# modC – Molybdenum import ATP-binding protein ModC, Escherichia coli

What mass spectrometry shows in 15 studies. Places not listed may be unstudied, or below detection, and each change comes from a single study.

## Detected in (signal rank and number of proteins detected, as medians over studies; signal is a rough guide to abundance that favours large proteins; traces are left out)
- cultured cells  #1400 of 2300 (10 studies, middle half 830 to 1500)
- biofilm  #1800 of 2500 (1 study)

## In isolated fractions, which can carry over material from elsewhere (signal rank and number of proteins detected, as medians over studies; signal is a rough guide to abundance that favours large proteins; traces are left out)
- cultured cells, membranes  #250 of 1300 (1 study)
- cultured cells, membrane vesicles, gradient fraction 4  #580 of 2000 (1 study)

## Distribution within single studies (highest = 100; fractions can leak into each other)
- fractions of cultured cells: membrane vesicles, gradient fraction 4 100, membrane vesicles, gradient fraction 3 89, membrane vesicles, gradient fraction 5 81, membrane vesicles, gradient fraction 2 69, down to membrane vesicles 40

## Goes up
- Escherichia coli W3110 Δrha cells carrying a rhamnose-inducible expression vector, grown in LB | periplasmic hGH production (Hbp signal peptide) vs empty vector | 1.7-fold (n=3)
- Escherichia coli W3110 Δrha cells carrying a rhamnose-inducible expression vector, grown in LB | periplasmic hGH production (OmpA signal peptide) vs empty vector | 1.6-fold (n=3)
- Escherichia coli K-12 MG1655 cells grown in Gutnick minimal medium and nitrogen-starved for 24 h | hfq deletion vs wild type | 1.8-fold (n=3)
- Escherichia coli clinical isolate FI10 cultures in LB medium | recA deletion vs wild type, both treated with ciprofloxacin | 1.7-fold (n=6)

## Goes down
- Escherichia coli BW25113 cells grown in Mueller Hinton broth, exponential phase | tolC ybjP double deletion vs wild type, exponential phase | 4-fold (n=3)
- Escherichia coli BW25113 cells grown in Mueller Hinton broth, stationary phase | tolC ybjP double deletion vs wild type, stationary phase | 2.7-fold (n=3)
- Escherichia coli K-12 MG1655 cells in late stationary phase LB culture | tsp deletion vs wild type | 2.2-fold (n=3)